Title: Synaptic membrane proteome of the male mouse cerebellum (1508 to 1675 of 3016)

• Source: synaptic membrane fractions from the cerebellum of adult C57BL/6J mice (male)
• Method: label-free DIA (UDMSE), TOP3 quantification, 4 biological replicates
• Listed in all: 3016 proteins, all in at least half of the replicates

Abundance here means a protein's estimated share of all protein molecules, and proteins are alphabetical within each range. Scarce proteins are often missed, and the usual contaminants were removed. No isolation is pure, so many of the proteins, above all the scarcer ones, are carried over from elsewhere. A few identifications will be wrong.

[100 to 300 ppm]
{"gene name": "Acadm", "protein name": "Medium-chain specific acyl-CoA dehydrogenase, mitochondrial", "known location": "mitochondrion"}
{"gene name": "Afdn", "protein name": "Afadin", "known location": "cell junction and adherens junction"}
{"gene name": "Ak2", "protein name": "Adenylate kinase 2, mitochondrial", "known location": "mitochondrion"}
{"gene name": "Aldh1a1", "protein name": "Aldehyde dehydrogenase 1A1", "known location": "cytoplasm and cytosol"}
{"gene name": "Aldh9a1", "protein name": "4-trimethylaminobutyraldehyde dehydrogenase", "known location": "cytoplasm and cytosol"}
{"gene name": "Als2", "protein name": "Alsin", "known location": ""}
{"gene name": "Ampd2", "protein name": "AMP deaminase 2", "known location": ""}
{"gene name": "Anxa2", "protein name": "Annexin A2", "known location": "secreted and extracellular space"}
{"gene name": "Appl2", "protein name": "DCC-interacting protein 13-beta", "known location": "early endosome membrane and nucleus"}
{"gene name": "Arcn1", "protein name": "Coatomer subunit delta", "known location": "cytoplasm and Golgi"}
{"gene name": "Arf6", "protein name": "ADP-ribosylation factor 6", "known location": "cytoplasm and cytosol"}
{"gene name": "Arhgap5", "protein name": "Rho GTPase-activating protein 5", "known location": "cytoplasm and cell membrane"}
{"gene name": "Begain", "protein name": "Brain-enriched guanylate kinase-associated protein", "known location": "cytoplasm and membrane"}
{"gene name": "Brsk1", "protein name": "Serine/threonine-protein kinase BRSK1", "known location": "cytoplasm and nucleus"}
{"gene name": "Camlg", "protein name": "Guided entry of tail-anchored proteins factor CAMLG", "known location": "endoplasmic reticulum"}
{"gene name": "Camsap1", "protein name": "Calmodulin-regulated spectrin-associated protein 1", "known location": "cytoplasm and cytoskeleton"}
{"gene name": "Capza1", "protein name": "F-actin-capping protein subunit alpha-1", "known location": "cytoplasm and cytoskeleton"}
{"gene name": "Cbr1", "protein name": "Carbonyl reductase [NADPH] 1", "known location": "cytoplasm"}
{"gene name": "Ccdc47", "protein name": "PAT complex subunit CCDC47", "known location": "endoplasmic reticulum and rough endoplasmic reticulum membrane"}
{"gene name": "Chd8", "protein name": "Chromodomain-helicase-DNA-binding protein 8", "known location": "nucleus"}
{"gene name": "Cisd3", "protein name": "CDGSH iron-sulfur domain-containing protein 3, mitochondrial", "known location": "mitochondrion"}
{"gene name": "Clasp1", "protein name": "CLIP-associating protein 1", "known location": "cytoplasm and cytoskeleton"}
{"gene name": "Clic1", "protein name": "Chloride intracellular channel protein 1", "known location": "nucleus and cytoplasm"}
{"gene name": "Clip2", "protein name": "CAP-Gly domain-containing linker protein 2", "known location": "cytoplasm and cytoskeleton"}
{"gene name": "Clu", "protein name": "Clusterin", "known location": "secreted and nucleus"}
{"gene name": "Cnn3", "protein name": "Calponin-3", "known location": ""}
{"gene name": "Cntfr", "protein name": "Ciliary neurotrophic factor receptor subunit alpha", "known location": "cell membrane"}
{"gene name": "Coro1b", "protein name": "Coronin-1B", "known location": "cytoplasm and cytoskeleton"}
{"gene name": "Cpne2", "protein name": "Copine-2", "known location": "cytoplasm and nucleus"}
{"gene name": "Csnk2a1", "protein name": "Casein kinase II subunit alpha", "known location": "nucleus"}
{"gene name": "Daam1", "protein name": "Disheveled-associated activator of morphogenesis 1", "known location": "cytoplasm and cytoskeleton"}
{"gene name": "Ddost", "protein name": "Dolichyl-diphosphooligosaccharide--protein glycosyltransferase 48 kDa subunit", "known location": "endoplasmic reticulum"}
{"gene name": "Dgke", "protein name": "Diacylglycerol kinase epsilon", "known location": "membrane and cytoplasm"}
{"gene name": "Dgkg", "protein name": "Diacylglycerol kinase gamma", "known location": "membrane and cytoplasm"}
{"gene name": "Dhrs4", "protein name": "Dehydrogenase/reductase SDR family member 4", "known location": "peroxisome"}
{"gene name": "Dhrs7", "protein name": "Dehydrogenase/reductase SDR family member 7", "known location": "endoplasmic reticulum"}
{"gene name": "Diras1", "protein name": "GTP-binding protein Di-Ras1", "known location": "cell membrane"}
{"gene name": "Dlg3", "protein name": "Disks large homolog 3", "known location": ""}
{"gene name": "Dlgap4", "protein name": "Disks large-associated protein 4", "known location": "membrane"}
{"gene name": "Dmd", "protein name": "Dystrophin", "known location": "cell membrane and sarcolemma"}
{"gene name": "Dock10", "protein name": "Dedicator of cytokinesis protein 10", "known location": "nucleus and cytoplasm"}
{"gene name": "Dock11", "protein name": "Dedicator of cytokinesis protein 11", "known location": ""}
{"gene name": "Dock5", "protein name": "Dedicator of cytokinesis protein 5", "known location": "cytoplasm and cell membrane"}
{"gene name": "Efhd2", "protein name": "EF-hand domain-containing protein D2", "known location": "membrane raft"}
{"gene name": "Emc10", "protein name": "ER membrane protein complex subunit 10", "known location": "secreted and endoplasmic reticulum"}
{"gene name": "Emc3", "protein name": "ER membrane protein complex subunit 3", "known location": "endoplasmic reticulum"}
{"gene name": "Emc8", "protein name": "ER membrane protein complex subunit 8", "known location": "endoplasmic reticulum"}
{"gene name": "Epdr1", "protein name": "Mammalian ependymin-related protein 1", "known location": "lysosome and secreted"}
{"gene name": "Erc2", "protein name": "ERC protein 2", "known location": "cytoplasm and synapse"}
{"gene name": "Fabp7", "protein name": "Fatty acid-binding protein, brain", "known location": "cytoplasm"}
{"gene name": "Fam162a", "protein name": "Protein FAM162A", "known location": "mitochondrion"}
{"gene name": "Farsa", "protein name": "Phenylalanine--tRNA ligase alpha subunit", "known location": "cytoplasm"}
{"gene name": "Fermt2", "protein name": "Fermitin family homolog 2", "known location": "cytoplasm and cell cortex"}
{"gene name": "Fhad1", "protein name": "Forkhead-associated domain-containing protein 1", "known location": "cell projection and cilium"}
{"gene name": "Flna", "protein name": "Filamin-A", "known location": "cytoplasm and cell cortex"}
{"gene name": "Frmpd4", "protein name": "FERM and PDZ domain-containing protein 4", "known location": "cell projection and dendritic spine"}
{"gene name": "Glyr1", "protein name": "Cytokine-like nuclear factor N-PAC", "known location": "nucleus and chromosome"}
{"gene name": "Gnal", "protein name": "Guanine nucleotide-binding protein G(olf) subunit alpha", "known location": "cell membrane"}
{"gene name": "Gpc4", "protein name": "Glypican-4", "known location": "cell membrane and secreted"}
{"gene name": "Gpc6", "protein name": "Glypican-6", "known location": "cell membrane and secreted"}
{"gene name": "Grin2b", "protein name": "Glutamate receptor ionotropic, NMDA 2B", "known location": "cell membrane and postsynaptic cell membrane"}
{"gene name": "Grm2", "protein name": "Metabotropic glutamate receptor 2", "known location": "cell membrane and synapse"}
{"gene name": "H2bc1", "protein name": "Histone H2B type 1-A", "known location": "nucleus and chromosome"}
{"gene name": "Hcn1", "protein name": "Potassium/sodium hyperpolarization-activated cyclic nucleotide-gated channel 1", "known location": "cell membrane"}
{"gene name": "Hivep2", "protein name": "Transcription factor HIVEP2", "known location": "nucleus"}
{"gene name": "Hnrnpab", "protein name": "Heterogeneous nuclear ribonucleoprotein A/B", "known location": "nucleus and cytoplasm"}
{"gene name": "Hnrnpll", "protein name": "Heterogeneous nuclear ribonucleoprotein L-like", "known location": ""}
{"gene name": "Hsd11b1", "protein name": "11-beta-hydroxysteroid dehydrogenase 1", "known location": "endoplasmic reticulum"}
{"gene name": "Hspa2", "protein name": "Heat shock-related 70 kDa protein 2", "known location": "cytoplasm and cytoskeleton"}
{"gene name": "Itgb1", "protein name": "Integrin beta-1", "known location": "cell membrane and cell projection"}
{"gene name": "Kbtbd11", "protein name": "Kelch repeat and BTB domain-containing protein 11", "known location": ""}
{"gene name": "Kcnab2", "protein name": "Voltage-gated potassium channel subunit beta-2", "known location": "cytoplasm and membrane"}
{"gene name": "Kiaa1210", "protein name": "Acrosomal protein KIAA1210", "known location": "cytoplasmic vesicle and secretory vesicle"}
{"gene name": "Kif21a", "protein name": "Kinesin-like protein KIF21A", "known location": "cytoplasm and cytoskeleton"}
{"gene name": "L2hgdh", "protein name": "L-2-hydroxyglutarate dehydrogenase, mitochondrial", "known location": "mitochondrion"}
{"gene name": "Lmbrd2", "protein name": "G-protein coupled receptor-associated protein LMBRD2", "known location": "cell membrane"}
{"gene name": "Lrrc7", "protein name": "Leucine-rich repeat-containing protein 7", "known location": "cytoplasm and postsynaptic density"}
{"gene name": "M6pr", "protein name": "Cation-dependent mannose-6-phosphate receptor", "known location": "lysosome"}
{"gene name": "Mmut", "protein name": "Methylmalonyl-CoA mutase, mitochondrial", "known location": "mitochondrion and cytoplasm"}
{"gene name": "Mobp", "protein name": "Myelin-associated oligodendrocyte basic protein", "known location": "cytoplasm and perinuclear region"}
{"gene name": "Mpp1", "protein name": "55 kDa erythrocyte membrane protein", "known location": "cell membrane and cell projection"}
{"gene name": "Myef2", "protein name": "Myelin expression factor 2", "known location": "nucleus"}
{"gene name": "Naxe", "protein name": "NAD(P)H-hydrate epimerase", "known location": "mitochondrion and secreted"}
{"gene name": "Ndufa6", "protein name": "NADH dehydrogenase [ubiquinone] 1 alpha subcomplex subunit 6", "known location": "mitochondrion"}
{"gene name": "Necap1", "protein name": "Adaptin ear-binding coat-associated protein 1", "known location": "cytoplasmic vesicle and clathrin-coated vesicle membrane"}
{"gene name": "Nfs1", "protein name": "Cysteine desulfurase", "known location": "mitochondrion"}
{"gene name": "Nfu1", "protein name": "NFU1 iron-sulfur cluster scaffold homolog, mitochondrial", "known location": "mitochondrion and cytoplasm"}
{"gene name": "Nipsnap3b", "protein name": "Protein NipSnap homolog 3B", "known location": "cytoplasm and cytosol"}
{"gene name": "Nos1", "protein name": "Nitric oxide synthase 1", "known location": "cell membrane and sarcolemma"}
{"gene name": "Nploc4", "protein name": "Nuclear protein localization protein 4 homolog", "known location": "cytoplasm and cytosol"}
{"gene name": "Nucb1", "protein name": "Nucleobindin-1", "known location": "Golgi and cytoplasm"}
{"gene name": "Nudt3", "protein name": "Diphosphoinositol polyphosphate phosphohydrolase 1", "known location": "cytoplasm and nucleus"}
{"gene name": "Numa1", "protein name": "Nuclear mitotic apparatus protein 1", "known location": "nucleus and nucleoplasm"}
{"gene name": "Ogt", "protein name": "UDP-N-acetylglucosamine--peptide N-acetylglucosaminyltransferase 110 kDa subunit", "known location": "cytoplasm and nucleus"}
{"gene name": "Pacsin2", "protein name": "Protein kinase C and casein kinase substrate in neurons protein 2", "known location": "cytoplasm and cytoskeleton"}
{"gene name": "Pcmt1", "protein name": "Protein-L-isoaspartate(D-aspartate) O-methyltransferase", "known location": "cytoplasm and cytosol"}
{"gene name": "Pdia4", "protein name": "Protein disulfide-isomerase A4", "known location": "endoplasmic reticulum and melanosome"}
{"gene name": "Pgrmc2", "protein name": "Membrane-associated progesterone receptor component 2", "known location": "membrane and nucleus"}
{"gene name": "Pitrm1", "protein name": "Presequence protease, mitochondrial", "known location": "mitochondrion"}
{"gene name": "Plgrkt", "protein name": "Plasminogen receptor (KT)", "known location": "cell membrane"}
{"gene name": "Plpbp", "protein name": "Pyridoxal phosphate homeostasis protein", "known location": ""}
{"gene name": "Plppr4", "protein name": "Phospholipid phosphatase-related protein type 4", "known location": "postsynaptic density membrane"}
{"gene name": "Ppp1r16b", "protein name": "Protein phosphatase 1 regulatory inhibitor subunit 16B", "known location": "cell membrane and nucleus"}
{"gene name": "Prex1", "protein name": "Phosphatidylinositol 3,4,5-trisphosphate-dependent Rac exchanger 1 protein", "known location": "cytoplasm and cytosol"}
{"gene name": "Psma1", "protein name": "Proteasome subunit alpha type-1", "known location": "cytoplasm and nucleus"}
{"gene name": "Psma4", "protein name": "Proteasome subunit alpha type-4", "known location": "cytoplasm and nucleus"}
{"gene name": "Psmc1", "protein name": "26S proteasome regulatory subunit 4", "known location": "cytoplasm and nucleus"}
{"gene name": "Psmd12", "protein name": "26S proteasome non-ATPase regulatory subunit 12", "known location": ""}
{"gene name": "Psmd2", "protein name": "26S proteasome non-ATPase regulatory subunit 2", "known location": ""}
{"gene name": "Psmd3", "protein name": "26S proteasome non-ATPase regulatory subunit 3", "known location": ""}
{"gene name": "Pspc1", "protein name": "Paraspeckle component 1", "known location": "nucleus and nucleolus"}
{"gene name": "Ptges2", "protein name": "Prostaglandin E synthase 2", "known location": "Golgi and nucleus"}
{"gene name": "Ptpmt1", "protein name": "Phosphatidylglycerophosphatase and protein-tyrosine phosphatase 1", "known location": "mitochondrion"}
{"gene name": "Ptpn11", "protein name": "Tyrosine-protein phosphatase non-receptor type 11", "known location": "cytoplasm"}
{"gene name": "Ptpra", "protein name": "Receptor-type tyrosine-protein phosphatase alpha", "known location": "cell membrane and cell junction"}
{"gene name": "Ptprs", "protein name": "Receptor-type tyrosine-protein phosphatase S", "known location": "cell membrane and cell projection"}
{"gene name": "Rab11fip5", "protein name": "Rab11 family-interacting protein 5", "known location": "cytoplasm and recycling endosome membrane"}
{"gene name": "Rab23", "protein name": "Ras-related protein Rab-23", "known location": "cell membrane and cytoplasm"}
{"gene name": "Rab4b", "protein name": "Ras-related protein Rab-4B", "known location": "cell membrane and early endosome membrane"}
{"gene name": "Rabl6", "protein name": "Rab-like protein 6", "known location": "nucleus and cytoplasm"}
{"gene name": "Ran", "protein name": "GTP-binding nuclear protein Ran", "known location": "nucleus and cytoplasm"}
{"gene name": "Rbm25", "protein name": "RNA-binding protein 25", "known location": "nucleus and cytoplasm"}
{"gene name": "Rbmx", "protein name": "RNA-binding motif protein, X chromosome", "known location": "nucleus"}
{"gene name": "Reep2", "protein name": "Receptor expression-enhancing protein 2", "known location": "membrane"}
{"gene name": "Retreg2", "protein name": "Reticulophagy regulator 2", "known location": "endoplasmic reticulum"}
{"gene name": "Rfc1", "protein name": "Replication factor C subunit 1", "known location": "nucleus"}
{"gene name": "Rnh1", "protein name": "Ribonuclease inhibitor", "known location": "cytoplasm and nucleus"}
{"gene name": "Rps18", "protein name": "Small ribosomal subunit protein uS13", "known location": "cytoplasm"}
{"gene name": "Rps23", "protein name": "Small ribosomal subunit protein uS12", "known location": "cytoplasm and cytosol"}
{"gene name": "Rps6", "protein name": "Small ribosomal subunit protein eS6", "known location": "cytoplasm and nucleus"}
{"gene name": "Rras", "protein name": "Ras-related protein R-Ras", "known location": "cell membrane"}
{"gene name": "RTRAF", "protein name": "RNA transcription, translation and transport factor protein", "known location": "nucleus and cytoplasm"}
{"gene name": "Scrib", "protein name": "Protein scribble homolog", "known location": "cell membrane and cell junction"}
{"gene name": "Sec62", "protein name": "Translocation protein SEC62", "known location": "endoplasmic reticulum"}
{"gene name": "Sema4d", "protein name": "Semaphorin-4D", "known location": "cell membrane"}
{"gene name": "Sema7a", "protein name": "Semaphorin-7A", "known location": "cell membrane"}
{"gene name": "Setd7", "protein name": "Histone-lysine N-methyltransferase SETD7", "known location": "nucleus and chromosome"}
{"gene name": "Sgip1", "protein name": "SH3-containing GRB2-like protein 3-interacting protein 1", "known location": "membrane and clathrin-coated pit"}
{"gene name": "Sgta", "protein name": "Small glutamine-rich tetratricopeptide repeat-containing protein alpha", "known location": "cytoplasm and nucleus"}
{"gene name": "Sh3gl1", "protein name": "Endophilin-A2", "known location": "cytoplasm and early endosome membrane"}
{"gene name": "Slc25a13", "protein name": "Electrogenic aspartate/glutamate antiporter SLC25A13, mitochondrial", "known location": "mitochondrion"}
{"gene name": "Slc4a1", "protein name": "Band 3 anion transport protein", "known location": "cell membrane and basolateral cell membrane"}
{"gene name": "Slc4a8", "protein name": "Electroneutral sodium bicarbonate exchanger 1", "known location": "cell membrane and apical cell membrane"}
{"gene name": "Sorbs1", "protein name": "Sorbin and SH3 domain-containing protein 1", "known location": "cell junction and adherens junction"}
{"gene name": "Spag17", "protein name": "Sperm-associated antigen 17", "known location": "cytoplasm and cytoskeleton"}
{"gene name": "Sparcl1", "protein name": "SPARC-like protein 1", "known location": "secreted and extracellular space"}
{"gene name": "Specc1l", "protein name": "Cytospin-A", "known location": "cytoplasm and cytoskeleton"}
{"gene name": "Srgap3", "protein name": "SLIT-ROBO Rho GTPase-activating protein 3", "known location": ""}
{"gene name": "Ssbp1", "protein name": "Single-stranded DNA-binding protein, mitochondrial", "known location": "mitochondrion"}
{"gene name": "Strap", "protein name": "Serine-threonine kinase receptor-associated protein", "known location": "cytoplasm and nucleus"}
{"gene name": "Strn4", "protein name": "Striatin-4", "known location": "cytoplasm and membrane"}
{"gene name": "Surf4", "protein name": "Surfeit locus protein 4", "known location": "endoplasmic reticulum and Golgi"}
{"gene name": "Syt5", "protein name": "Synaptotagmin-5", "known location": "cytoplasmic vesicle and secretory vesicle"}
{"gene name": "Tanc1", "protein name": "Protein TANC1", "known location": "postsynaptic density"}
{"gene name": "Tex14", "protein name": "Inactive serine/threonine-protein kinase TEX14", "known location": "cytoplasm and midbody"}
{"gene name": "Timm22", "protein name": "Mitochondrial import inner membrane translocase subunit Tim22", "known location": "mitochondrion"}
{"gene name": "Timm23", "protein name": "Mitochondrial import inner membrane translocase subunit Tim23", "known location": "mitochondrion"}
{"gene name": "Tmed2", "protein name": "Transmembrane emp24 domain-containing protein 2", "known location": "cytoplasmic vesicle membrane and cytoplasmic vesicle"}
{"gene name": "Tmem30a", "protein name": "Cell cycle control protein 50A", "known location": "membrane and cell membrane"}
{"gene name": "Tmem65", "protein name": "Transmembrane protein 65", "known location": "cell membrane and mitochondrion"}
{"gene name": "Tmod1", "protein name": "Tropomodulin-1", "known location": "cytoplasm and cytoskeleton"}
{"gene name": "Tpp2", "protein name": "Tripeptidyl-peptidase 2", "known location": "cytoplasm and nucleus"}
{"gene name": "Trap1", "protein name": "Heat shock protein 75 kDa, mitochondrial", "known location": "mitochondrion"}
{"gene name": "Ubqln2", "protein name": "Ubiquilin-2", "known location": "cytoplasm and nucleus"}
{"gene name": "Unc13c", "protein name": "Protein unc-13 homolog C", "known location": "cytoplasm and membrane"}
{"gene name": "Vps29", "protein name": "Vacuolar protein sorting-associated protein 29", "known location": "cytoplasm and membrane"}
{"gene name": "Vps51", "protein name": "Vacuolar protein sorting-associated protein 51 homolog", "known location": "Golgi and recycling endosome"}
{"gene name": "Wfs1", "protein name": "Wolframin", "known location": "endoplasmic reticulum and cytoplasmic vesicle"}